**Caenorhabditis elegans Mitogen-activated protein kinase mpk-1 (mpk-1) [P39745]**

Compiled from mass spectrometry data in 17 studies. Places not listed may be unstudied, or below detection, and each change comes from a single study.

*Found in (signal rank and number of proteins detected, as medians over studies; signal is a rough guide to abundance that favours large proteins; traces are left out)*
  young adult  rank 1300 of 4900 (1 study)
  whole animal  rank 1600 of 5000 (3 studies, 1400 to 1800)
  dauer larva  rank 1300 of 3100 (1 study)
  larva  rank 1400 of 3300 (1 study)
  whole organism  rank 1800 of 4500 (3 studies, 1500 to 2200)
  gonad  rank 1500 of 2500 (1 study)
  whole body  rank 2100 of 5200 (4 studies, 1500 to 2500)
  gravid adult  rank 2000 of 3400 (1 study)
  L4 larva  rank 2800 of 6000 (1 study)

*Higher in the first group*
  insoluble fraction of lysate from non-synchronized hsp-17 deletion Caenorhabditis elegans heated at 37 °C | added Sip1 vs no added chaperone | 2.1-fold (n=4)

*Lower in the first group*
  insoluble protein aggregates from Caenorhabditis elegans | day 6 vs day 0, wild type | 1.6-fold (n=3)
  soluble fraction of lysate from non-synchronized hsp-17 deletion Caenorhabditis elegans heated at 37 °C | added Sip1 vs no added chaperone | 2.1-fold (n=4)
  whole adult C. elegans worms | day 5 vs day 1 of adulthood, wild type | 4.2-fold (n=4)
  whole adult C. elegans worms | daf-2(e1370) vs wild type, both at day 15 of adulthood | 12-fold (n=4)

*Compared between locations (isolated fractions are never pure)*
  Caenorhabditis elegans | gonad vs intestine, single-worm tissue | 8.7-fold higher (n=6)
  Caenorhabditis elegans | gonad vs intestine, tissue pooled from five worms | 9-fold higher (n=4)